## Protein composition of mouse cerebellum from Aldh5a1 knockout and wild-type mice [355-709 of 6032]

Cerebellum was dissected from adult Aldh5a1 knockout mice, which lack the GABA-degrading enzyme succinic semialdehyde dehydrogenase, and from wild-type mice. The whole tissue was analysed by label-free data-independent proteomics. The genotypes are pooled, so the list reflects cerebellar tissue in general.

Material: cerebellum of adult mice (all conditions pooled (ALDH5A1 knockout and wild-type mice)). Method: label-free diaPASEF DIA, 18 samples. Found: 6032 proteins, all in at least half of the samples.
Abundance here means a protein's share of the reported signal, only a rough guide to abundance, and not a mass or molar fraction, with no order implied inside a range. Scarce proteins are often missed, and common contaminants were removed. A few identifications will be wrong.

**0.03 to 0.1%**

| Gene | Accession | Protein name |
| --- | --- | --- |
| Abracl | Q4KML4 | Costars family protein ABRACL |
| Acot7 | Q91V12 | Cytosolic acyl coenzyme A thioester hydrolase |
| Acsbg1 | Q99PU5 | Long-chain-fatty-acid--CoA ligase ACSBG1 |
| Acsl6 | Q5ICG5 | Long-chain-fatty-acid--CoA ligase |
| Acta1 | P68134 | Actin, alpha skeletal muscle |
| Actr1a | P61164 | Alpha-centractin |
| Actr5 | Q80US4 | Actin-related protein 5 |
| Add1 | F8WGR0 | Alpha-adducin |
| Adh5 | P28474 | Alcohol dehydrogenase class-3 |
| Ak1 | Q9R0Y5 | Adenylate kinase isoenzyme 1 |
| Aldh1a7 | O35945 | Aldehyde dehydrogenase, cytosolic 1 |
| Aldh2 | P47738 | Aldehyde dehydrogenase, mitochondrial |
| Aldh6a1 | Q9EQ20 | Methylmalonate-semialdehyde/malonate-semialdehyde dehydrogenase [acylating], mitochondrial |
| Aldoart1 | A6ZI46 | Fructose-bisphosphate aldolase |
| Ankrd24 | Q80VM7 | Ankyrin repeat domain-containing protein 24 |
| Ap2a1 | P17426 | AP-2 complex subunit alpha-1 |
| Ap2b1 | Q9DBG3 | AP-2 complex subunit beta |
| Arhgdia | Q99PT1 | Rho GDP-dissociation inhibitor 1 |
| Asrgl1 | Q8C0M9 | Isoaspartyl peptidase/L-asparaginase |
| Atp2b3 | Q0VF55 | Calcium-transporting ATPase |
| Atp5pf | P97450 | ATP synthase peripheral stalk subunit F6, mitochondrial |
| Atp5po | Q9DB20 | ATP synthase peripheral stalk subunit OSCP, mitochondrial |
| Bdh1 | Q80XN0 | D-beta-hydroxybutyrate dehydrogenase, mitochondrial |
| Cadm3 | Q99N28 | Cell adhesion molecule 3 |
| Cadm4 | Q8R464 | Cell adhesion molecule 4 |
| Cadps | Q80TJ1 | Calcium-dependent secretion activator 1 |
| Camk2g | A0A2I3BQP6 | calcium/calmodulin-dependent protein kinase |
| Canx | P35564 | Calnexin |
| Cct3 | P80318 | T-complex protein 1 subunit gamma |
| Cct6a | P80317 | T-complex protein 1 subunit zeta |
| Cct8 | P42932 | T-complex protein 1 subunit theta |
| Cd81 | P35762 | CD81 antigen |
| Cdh23 | Q99PF4 | Cadherin-23 |
| Cirbp | P60824 | Cold-inducible RNA-binding protein |
| Cltb | Q6IRU5 | Clathrin light chain B |
| Cndp2 | Q9D1A2 | Cytosolic non-specific dipeptidase |
| Ctbp1 | O88712 | C-terminal-binding protein 1 |
| Dars1 | Q922B2 | Aspartate--tRNA ligase, cytoplasmic |
| Dclk1 | Q9JLM8 | Serine/threonine-protein kinase DCLK1 |
| Dlg2 | Q91XM9 | Disks large homolog 2 |
| Dlst | Q9D2G2 | Dihydrolipoyllysine-residue succinyltransferase component of 2-oxoglutarate dehydrogenase complex, mitochondrial |
| Dynll1 | P63168 | Dynein light chain 1, cytoplasmic |
| Eef1d | A0A0R4J1E2 | Elongation factor 1-delta |
| Efhd2 | Q8C845 | EF hand domain containing 2 |
| Eloc | P83940 | Elongin-C |
| Epb41l3 | Q9WV92 | Band 4.1-like protein 3 |
| Etfa | Q99LC5 | Electron transfer flavoprotein subunit alpha, mitochondrial |
| Etfb | Q9DCW4 | Electron transfer flavoprotein subunit beta |
| Fasn | P19096 | Fatty acid synthase |
| Fubp1 | Q3TUE1 | Far upstream element-binding protein 1 |
| Fxyd6 | Q9D164 | FXYD domain-containing ion transport regulator 6 |
| Gpd1 | P13707 | Glycerol-3-phosphate dehydrogenase [NAD(+)], cytoplasmic |
| Gprin1 | Q3UNH4 | G protein-regulated inducer of neurite outgrowth 1 |
| Grb2 | Q60631 | Growth factor receptor-bound protein 2 |
| Gstm5 | P48774 | Glutathione S-transferase Mu 5 |
| H1-0 | P10922 | Histone H1.0 |
| Hk2 | O08528 | Hexokinase-2 |
| Hmgb3 | O54879 | High mobility group protein B3 |
| Hnrnpa3 | Q8BG05 | Heterogeneous nuclear ribonucleoprotein A3 |
| Hnrnpc | Q9Z204 | Heterogeneous nuclear ribonucleoproteins C1/C2 |
| Hnrnpul2 | Q00PI9 | Heterogeneous nuclear ribonucleoprotein U-like protein 2 |
| Homer3 | Q99JP6 | Homer protein homolog 3 |
| Hpcal4 | Q8BGZ1 | Hippocalcin-like protein 4 |
| Hspa2 | P17156 | Heat shock-related 70 kDa protein 2 |
| Hspa4 | Q3U2G2 | Heat shock 70 kDa protein 4 |
| Idh3b | Q91VA7 | Isocitrate dehydrogenase [NAD] subunit, mitochondrial |
| Immt | Q8CAQ8 | MICOS complex subunit Mic60 |
| Impa1 | Q924B0 | Inositol-1-monophosphatase |
| Ivd | Q9JHI5 | Isovaleryl-CoA dehydrogenase, mitochondrial |
| Khdrbs1 | Q60749 | KH domain-containing, RNA-binding, signal transduction-associated protein 1 |
| Kif5c | P28738 | Kinesin heavy chain isoform 5C |
| Lancl1 | O89112 | Glutathione S-transferase LANCL1 |
| Lin7a | Q8JZS0 | Protein lin-7 homolog A |
| Lsamp | Q8BLK3 | Limbic system-associated membrane protein |
| Mag | P20917 | Myelin-associated glycoprotein |
| Map6 | Q7TSJ2 | Microtubule-associated protein 6 |
| Mapre3 | Q6PER3 | Microtubule-associated protein RP/EB family member 3 |
| Mpc1 | P63030 | Mitochondrial pyruvate carrier 1 |
| Mt3 | P28184 | Metallothionein-3 |
| Myh10 | Q5SV64 | Myosin-10 |
| Napa | Q9DB05 | Alpha-soluble NSF attachment protein |
| Ncdn | Q9Z0E0 | Neurochondrin |
| Ndrg3 | Q9QYF9 | Protein NDRG3 |
| Ndufa10 | Q99LC3 | NADH dehydrogenase [ubiquinone] 1 alpha subcomplex subunit 10, mitochondrial |
| Ndufa13 | Q9ERS2 | NADH dehydrogenase [ubiquinone] 1 alpha subcomplex subunit 13 |
| Ndufa9 | Q9DC69 | NADH dehydrogenase [ubiquinone] 1 alpha subcomplex subunit 9, mitochondrial |
| Ndufv1 | Q91YT0 | NADH dehydrogenase [ubiquinone] flavoprotein 1, mitochondrial |
| Ndufv2 | Q9D6J6 | NADH dehydrogenase [ubiquinone] flavoprotein 2, mitochondrial |
| Nedd8 | P29595 | Ubiquitin-like protein NEDD8 |
| Nme1nme2 | E9PZF0 | Nucleoside diphosphate kinase |
| Npepps | Q11011 | Puromycin-sensitive aminopeptidase |
| Npm1 | Q61937 | Nucleophosmin |
| Nptn | P97300 | Neuroplastin |
| Nsfl1c | Q9CZ44 | NSFL1 cofactor p47 |
| Ntm | Q99PJ0 | Neurotrimin |
| Nup85 | Q8R480 | Nuclear pore complex protein Nup85 |
| Pacsin1 | Q61644 | Protein kinase C and casein kinase substrate in neurons protein 1 |
| Pafah1b2 | Q61206 | Platelet-activating factor acetylhydrolase IB subunit alpha2 |
| Pcp2 | P12660 | Purkinje cell protein 2 |
| Pcx | E9QPD7 | Pyruvate carboxylase |
| Pdha1 | P35486 | Pyruvate dehydrogenase E1 component subunit alpha, somatic form, mitochondrial |
| Pdp2 | Q504M2 | [Pyruvate dehydrogenase [acetyl-transferring]]-phosphatase 2, mitochondrial |
| Pdxk | Q8K183 | Pyridoxal kinase |
| Pea15 | Q62048 | Astrocytic phosphoprotein PEA-15 |
| Pfn1 | P62962 | Profilin-1 |
| Pgls | Q9CQ60 | 6-phosphogluconolactonase |
| Phb2 | O35129 | Prohibitin-2 |
| Phyhip | Q8K0S0 | Phytanoyl-CoA hydroxylase-interacting protein |
| Prrt2 | E9PUL5 | Proline-rich transmembrane protein 2 |
| Psap | E9PZ00 | Prosaposin |
| Psma5 | Q9Z2U1 | Proteasome subunit alpha type-5 |
| Psma6 | Q9QUM9 | Proteasome subunit alpha type-6 |
| Psma7 | Q9Z2U0 | Proteasome subunit alpha type-7 |
| Pygm | Q9WUB3 | Glycogen phosphorylase, muscle form |
| Qdpr | Q8BVI4 | Dihydropteridine reductase |
| Rab1a | P62821 | Ras-related protein Rab-1A |
| Rab2a | P53994 | Ras-related protein Rab-2A |
| Rab3a | P63011 | Ras-related protein Rab-3A |
| Rab5a | Q9CQD1 | Ras-related protein Rab-5A |
| Rab5c | P35278 | Ras-related protein Rab-5C |
| Rab7a | P51150 | Ras-related protein Rab-7a |
| Rack1 | P68040 | Small ribosomal subunit protein RACK1 |
| Rap1a | P62835 | Ras-related protein Rap-1A |
| Reep5 | G3X8R0 | Receptor expression-enhancing protein |
| Rida | P52760 | 2-iminobutanoate/2-iminopropanoate deaminase |
| Rpl10 | Q6ZWV3 | Large ribosomal subunit protein uL16 |
| Rpl13 | P47963 | Large ribosomal subunit protein eL13 |
| Rpl15 | Q9CZM2 | Large ribosomal subunit protein eL15 |
| Rpl18 | P35980 | Large ribosomal subunit protein eL18 |
| Rpl22 | P67984 | Large ribosomal subunit protein eL22 |
| Rpl27 | P61358 | Large ribosomal subunit protein eL27 |
| Rpl3 | P27659 | Large ribosomal subunit protein uL3 |
| Rpl31 | P62900 | Large ribosomal subunit protein eL31 |
| Rpl5 | P47962 | Large ribosomal subunit protein uL18 |
| Rpl6 | P47911 | Large ribosomal subunit protein eL6 |
| Rps11 | P62281 | Small ribosomal subunit protein uS17 |
| Rps15a | P62245 | Small ribosomal subunit protein uS8 |
| Rps16 | P14131 | Small ribosomal subunit protein uS9 |
| Rps18 | P62270 | Small ribosomal subunit protein uS13 |
| Rps19 | Q9CZX8 | Small ribosomal subunit protein eS19 |
| Rps2 | P25444 | Small ribosomal subunit protein uS5 |
| Rps21 | Q9CQR2 | Small ribosomal subunit protein eS21 |
| Rps4x | P62702 | Small ribosomal subunit protein eS4 |
| Rps7 | P62082 | Small ribosomal subunit protein eS7 |
| Rps8 | P62242 | Small ribosomal subunit protein eS8 |
| Rtn1 | Q8K0T0 | Reticulon-1 |
| Rtn3 | Q9ES97 | Reticulon-3 |
| Rufy3 | Q9D394 | Protein RUFY3 |
| S100b | P50114 | Protein S100-B |
| Samm50 | Q8BGH2 | Sorting and assembly machinery component 50 homolog |
| Sarnp | Q9D1J3 | SAP domain-containing ribonucleoprotein |
| Scamp5 | Q9JKD3 | Secretory carrier-associated membrane protein 5 |
| Set | Q9EQU5 | Protein SET |
| Slc12a5 | Q91V14 | Solute carrier family 12 member 5 |
| Slc32a1 | O35633 | Vesicular inhibitory amino acid transporter |
| Slc6a8 | Q8VBW1 | Sodium- and chloride-dependent creatine transporter 1 |
| Srsf7 | Q8BL97 | Serine/arginine-rich splicing factor 7 |
| Stag1 | Q9D3E6 | Cohesin subunit SA-1 |
| Stip1 | Q60864 | Stress-induced-phosphoprotein 1 |
| Stmn1 | P54227 | Stathmin |
| Syn2 | Q64332 | Synapsin-2 |
| Synj1 | D3Z656 | Synaptojanin-1 |
| Tagln3 | Q9R1Q8 | Transgelin-3 |
| Taldo1 | Q93092 | Transaldolase |
| Tcp1 | P11983 | T-complex protein 1 subunit alpha |
| Tecr | Q9CY27 | Very-long-chain enoyl-CoA reductase |
| Tkt | P40142 | Transketolase |
| Tnc | Q80YX1 | Tenascin |
| Tpm1 | E9Q456 | Tropomyosin 1, alpha |
| Tsn | Q62348 | Translin |
| Tuba4a | P68368 | Tubulin alpha-4A chain |
| Tubal3 | Q3UX10 | Tubulin alpha chain-like 3 |
| Ube2d2 | P62838 | Ubiquitin-conjugating enzyme E2 D2 |
| Uqcr10 | Q8R1I1 | Cytochrome b-c1 complex subunit 9 |
| Uqcrb | Q9D855 | Cytochrome b-c1 complex subunit 7 |
| Urgcp | Q5NCI0 | Up-regulator of cell proliferation |
| Vamp1 | Q62442 | Vesicle-associated membrane protein 1 |
| Vamp3 | P63024 | Vesicle-associated membrane protein 3 |
| Vat1l | Q80TB8 | Synaptic vesicle membrane protein VAT-1 homolog-like |
| Vps35 | Q9EQH3 | Vacuolar protein sorting-associated protein 35 |

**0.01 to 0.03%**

| Gene | Accession | Protein |
| --- | --- | --- |
| Acadl | A0A0R4J083 | Long-chain specific acyl-CoA dehydrogenase, mitochondrial |
| Acat1 | Q8QZT1 | Acetyl-CoA acetyltransferase, mitochondrial |
| Acly | Q3V117 | ATP-citrate synthase |
| Aco1 | P28271 | Cytoplasmic aconitate hydratase |
| Ahcy | P50247 | Adenosylhomocysteinase |
| Ak3 | Q9WTP7 | GTP:AMP phosphotransferase AK3, mitochondrial |
| Akr1a1 | Q9JII6 | Aldo-keto reductase family 1 member A1 |
| Alyref | O08583 | THO complex subunit 4 |
| Ank2 | Q8C8R3 | Ankyrin-2 |
| Ank3 | S4R2K9 | Ankyrin 3, epithelial |
| Anxa6 | P14824 | Annexin A6 |
| Ap1b1 | O35643 | AP-1 complex subunit beta-1 |
| Ap2a2 | P17427 | AP-2 complex subunit alpha-2 |
| Ap2s1 | P62743 | AP-2 complex subunit sigma |
| Apoo | Q9DCZ4 | MICOS complex subunit Mic26 |
| Aqp4 | P55088 | Aquaporin-4 |
| Arpc3 | Q9JM76 | Actin-related protein 2/3 complex subunit 3 |
| Arpc4 | P59999 | Actin-related protein 2/3 complex subunit 4 |
| Atp6v1c1 | Q9Z1G3 | V-type proton ATPase subunit C 1 |
| Atp6v1e1 | P50518 | V-type proton ATPase subunit E 1 |
| Banf1 | O54962 | Barrier-to-autointegration factor |
| Bcan | Q61361 | Brevican core protein |
| Blvrb | Q923D2 | Flavin reductase (NADPH) |
| Ca2 | P00920 | Carbonic anhydrase 2 |
| Cand1 | Q6ZQ38 | Cullin-associated NEDD8-dissociated protein 1 |
| Cbln3 | Q9JHG0 | Cerebellin-3 |
| Cbx3 | Q9DCC5 | Cbx3 protein |
| Cct4 | P80315 | T-complex protein 1 subunit delta |
| Cct5 | P80316 | T-complex protein 1 subunit epsilon |
| Cct7 | P80313 | T-complex protein 1 subunit eta |
| Cd47 | A0A2R8VK70 | Leukocyte surface antigen CD47 |
| Cfl2 | P45591 | Cofilin-2 |
| Cnrip1 | Q5M8N0 | CB1 cannabinoid receptor-interacting protein 1 |
| Cotl1 | Q9CQI6 | Coactosin-like protein |
| Cstb | Q62426 | Cystatin-B |
| Cyb5a | P56395 | Cytochrome b5 |
| Cyfip1 | Q7TMB8 | Cytoplasmic FMR1-interacting protein 1 |
| Cyrib | Q921M7 | CYFIP-related Rac1 interactor B |
| Dad1 | P61804 | Dolichyl-diphosphooligosaccharide--protein glycosyltransferase subunit DAD1 |
| Dazap1 | Q9JII5 | DAZ-associated protein 1 |
| Dctn2 | Q99KJ8 | Dynactin subunit 2 |
| Ddx39a | Q8VDW0 | ATP-dependent RNA helicase DDX39A |
| Dhx9 | E9QNN1 | ATP-dependent RNA helicase A |
| Dnaja1 | P63037 | DnaJ homolog subfamily A member 1 |
| Eif1b | Q9CXU9 | Eukaryotic translation initiation factor 1b |
| Eif3a | P23116 | Eukaryotic translation initiation factor 3 subunit A |
| Eif4b | Q8BGD9 | Eukaryotic translation initiation factor 4B |
| Elob | P62869 | Elongin-B |
| Epb41l1 | A2AUK5 | Erythrocyte membrane protein band 4.1 like 1 |
| Epdr1 | Q99M71 | Mammalian ependymin-related protein 1 |
| Eral1 | Q9CZU4 | GTPase Era, mitochondrial |
| Fam98b | Q80VD1 | Protein FAM98B |
| Gatd3 | Q9D172 | Glutamine amidotransferase-like class 1 domain-containing protein 3, mitochondrial |
| Get3 | O54984 | ATPase GET3 |
| Gm49804 | A0A3B2W864 | Small ribosomal subunit protein eS10 |
| Gna11 | P21278 | Guanine nucleotide-binding protein subunit alpha-11 |
| Gng12 | Q9DAS9 | Guanine nucleotide-binding protein G(I)/G(S)/G(O) subunit gamma-12 |
| Gng3 | P63216 | Guanine nucleotide-binding protein G(I)/G(S)/G(O) subunit gamma-3 |
| Gpd2 | Q64521 | Glycerol-3-phosphate dehydrogenase, mitochondrial |
| Gpm6b | A2AEG6 | Glycoprotein m6b |
| Grid2 | Q61625 | Glutamate receptor ionotropic, delta-2 |
| Gsk3b | E9QAQ5 | Glycogen synthase kinase-3 beta |
| Gsn | P13020 | Gelsolin |
| Gspt1 | Q8R050 | Eukaryotic peptide chain release factor GTP-binding subunit ERF3A |
| H2bc21 | Q64524 | Histone H2B type 2-E |
| Hadha | Q8BMS1 | Trifunctional enzyme subunit alpha, mitochondrial |
| Hadhb | Q99JY0 | Trifunctional enzyme subunit beta, mitochondrial |
| Hnrnpab | Q99020 | Heterogeneous nuclear ribonucleoprotein A/B |
| Hnrnpdl | D3YTQ3 | Heterogeneous nuclear ribonucleoprotein D-like |
| Hnrnph1 | O35737 | Heterogeneous nuclear ribonucleoprotein H |
| Hp1bp3 | Q3TEA8 | Heterochromatin protein 1-binding protein 3 |
| Idh3g | P70404 | Isocitrate dehydrogenase [NAD] subunit gamma 1, mitochondrial |
| Inpp5a | Q7TNC9 | Inositol polyphosphate-5-phosphatase A |
| Kctd12 | Q6WVG3 | BTB/POZ domain-containing protein KCTD12 |
| Kpnb1 | P70168 | Importin subunit beta-1 |
| Kyat3 | Q71RI9 | Kynurenine--oxoglutarate transaminase 3 |
| L1cam | Q6PGJ3 | Neural cell adhesion molecule L1 |
| Lasp1 | Q61792 | LIM and SH3 domain protein 1 |
| Lxn | P70202 | Latexin |
| Macroh2a1 | Q9QZQ8 | Core histone macro-H2A.1 |
| Macroh2a2 | Q8CCK0 | Core histone macro-H2A.2 |
| Mat2a | Q3THS6 | S-adenosylmethionine synthase isoform type-2 |
| Me1 | P06801 | NADP-dependent malic enzyme |
| Mocs3 | A2BDX3 | Adenylyltransferase and sulfurtransferase MOCS3 |
| Mtch2 | Q791V5 | Mitochondrial carrier homolog 2 |
| Mtco1 | P00397 | Cytochrome c oxidase subunit 1 |
| Mtpn | P62774 | Myotrophin |
| Napb | P28663 | Beta-soluble NSF attachment protein |
| Ncald | Q91X97 | Neurocalcin-delta |
| Ndufa2 | Q9CQ75 | NADH dehydrogenase [ubiquinone] 1 alpha subcomplex subunit 2 |
| Ndufa5 | Q9CPP6 | NADH dehydrogenase [ubiquinone] 1 alpha subcomplex subunit 5 |
| Ndufa8 | Q9DCJ5 | NADH dehydrogenase [ubiquinone] 1 alpha subcomplex subunit 8 |
| Ndufb5 | Q9CQH3 | NADH dehydrogenase [ubiquinone] 1 beta subcomplex subunit 5, mitochondrial |
| Ndufb6 | Q3UIU2 | NADH dehydrogenase [ubiquinone] 1 beta subcomplex subunit 6 |
| Nono | Q99K48 | Non-POU domain-containing octamer-binding protein |
| Ogdhl | B2RXT3 | 2-oxoglutarate dehydrogenase-like, mitochondrial |
| Pabpc1 | P29341 | Polyadenylate-binding protein 1 |
| Pafah1b1 | P63005 | Platelet-activating factor acetylhydrolase IB subunit beta |
| Park7 | Q99LX0 | Parkinson disease protein 7 homolog |
| Pcbp1 | P60335 | Poly(rC)-binding protein 1 |
| Pcp4l1 | Q6W8Q3 | Purkinje cell protein 4-like protein 1 |
| Pdxp | P60487 | Chronophin |
| Pgd | Q9DCD0 | 6-phosphogluconate dehydrogenase, decarboxylating |
| Phpt1 | Q9DAK9 | 14 kDa phosphohistidine phosphatase |
| Picalm | Q7M6Y3 | Phosphatidylinositol-binding clathrin assembly protein |
| Ppp1ca | P62137 | Serine/threonine-protein phosphatase PP1-alpha catalytic subunit |
| Ppp2r2a | Q6P1F6 | Serine/threonine-protein phosphatase 2A 55 kDa regulatory subunit B alpha isoform |
| Ppp3cb | P48453 | Serine/threonine-protein phosphatase 2B catalytic subunit beta isoform |
| Ppp3r1 | Q63810 | Calcineurin subunit B type 1 |
| Psat1 | Q99K85 | Phosphoserine aminotransferase |
| Psmb6 | Q60692 | Proteasome subunit beta type-6 |
| Psmc6 | P62334 | 26S proteasome regulatory subunit 10B |
| Ptbp2 | Q91Z31 | Polypyrimidine tract-binding protein 2 |
| Pygb | Q8CI94 | Glycogen phosphorylase, brain form |
| Rab3c | P62823 | Ras-related protein Rab-3C |
| Rab6b | P61294 | Ras-related protein Rab-6B |
| Rap1gds1 | E9Q912 | Rap1 GTPase-GDP dissociation stimulator 1 |
| Rbm8a | Q9CWZ3 | RNA-binding protein 8A |
| Rbmx | Q9WV02 | RNA-binding motif protein, X chromosome |
| Rhob | P62746 | Rho-related GTP-binding protein RhoB |
| Rpl10a | A0A3B2WBL1 | Ribosomal protein |
| Rpl11 | Q9CXW4 | Large ribosomal subunit protein uL5 |
| Rpl17 | Q9CPR4 | Large ribosomal subunit protein uL22 |
| Rpl18a | P62717 | Large ribosomal subunit protein eL20 |
| Rpl19 | P84099 | Large ribosomal subunit protein eL19 |
| Rpl21 | O09167 | Large ribosomal subunit protein eL21 |
| Rpl23 | P62830 | Large ribosomal subunit protein uL14 |
| Rpl23a | P62751 | Large ribosomal subunit protein uL23 |
| Rpl30 | P62889 | Large ribosomal subunit protein eL30 |
| Rpl36 | P47964 | Large ribosomal subunit protein eL36 |
| Rpl4 | Q9D8E6 | Large ribosomal subunit protein uL4 |
| Rpl7 | P14148 | Large ribosomal subunit protein uL30 |
| Rplp0 | P14869 | Large ribosomal subunit protein uL10 |
| Rpn1 | Q91YQ5 | Dolichyl-diphosphooligosaccharide--protein glycosyltransferase subunit 1 |
| Rps23 | P62267 | Small ribosomal subunit protein uS12 |
| Rps27l | Q6ZWY3 | Small ribosomal subunit protein eS27-like |
| Rps28 | P62858 | Small ribosomal subunit protein eS28 |
| Sars1 | Q8C483 | Serine--tRNA ligase, cytoplasmic |
| Scamp1 | Q8K021 | Secretory carrier-associated membrane protein 1 |
| Septin11 | Q8C1B7 | Septin-11 |
| Septin3 | Q9Z1S5 | Neuronal-specific septin-3 |
| Septin5 | Q9Z2Q6 | Septin-5 |
| Septin8 | B1AQZ0 | Septin 8 |
| Serbp1 | Q9CY58 | SERPINE1 mRNA-binding protein 1 |
| Sgta | Q8BJU0 | Small glutamine-rich tetratricopeptide repeat-containing protein alpha |
| Sirt2 | Q8VDQ8 | NAD-dependent protein deacetylase sirtuin-2 |
| Slc25a11 | Q9CR62 | Mitochondrial 2-oxoglutarate/malate carrier protein |
| Slc2a1 | P17809 | Solute carrier family 2, facilitated glucose transporter member 1 |
| Slc38a3 | Q9DCP2 | Sodium-coupled neutral amino acid transporter 3 |
| Slc3a2 | P10852 | Amino acid transporter heavy chain SLC3A2 |
| Slc6a1 | P31648 | Sodium- and chloride-dependent GABA transporter 1 |
| Slc6a9 | P28571 | Sodium- and chloride-dependent glycine transporter 1 |
| Snap91 | Q61548 | Clathrin coat assembly protein AP180 |
| Srcin1 | B1AQX6 | SRC kinase signaling inhibitor 1 |
| Sri | Q6P069 | Sorcin |
| Srsf6 | Q3TWW8 | Serine/arginine-rich splicing factor 6 |
| St13 | Q99L47 | Hsc70-interacting protein |
| Stxbp2 | Q64324 | Syntaxin-binding protein 2 |
| Synpr | Q8BGN8 | Synaptoporin |
| Tbc1d14 | Q8CGA2 | TBC1 domain family member 14 |
| Tmem65 | Q4VAE3 | Transmembrane protein 65 |
| Tnr | Q8BYI9 | Tenascin-R |
| Tomm20 | Q9DCC8 | Mitochondrial import receptor subunit TOM20 homolog |
| Tppp | Q7TQD2 | Tubulin polymerization-promoting protein |
| Tubgcp6 | G5E8P0 | Gamma-tubulin complex component 6 |
| Uba2 | Q9Z1F9 | SUMO-activating enzyme subunit 2 |
| Ube2i | P63280 | SUMO-conjugating enzyme UBC9 |
| Ube2k | P61087 | Ubiquitin-conjugating enzyme E2 K |
| Ube2l3 | P68037 | Ubiquitin-conjugating enzyme E2 L3 |
| Ube2m | P61082 | NEDD8-conjugating enzyme Ubc12 |
| Ubqln2 | Q9QZM0 | Ubiquilin-2 |
| Uqcrq | Q9CQ69 | Cytochrome b-c1 complex subunit 8 |
| Usp5 | P56399 | Ubiquitin carboxyl-terminal hydrolase 5 |
| Vma21 | Q78T54 | Vacuolar ATPase assembly integral membrane protein Vma21 |
| Yars1 | A2A7S7 | Tyrosine--tRNA ligase |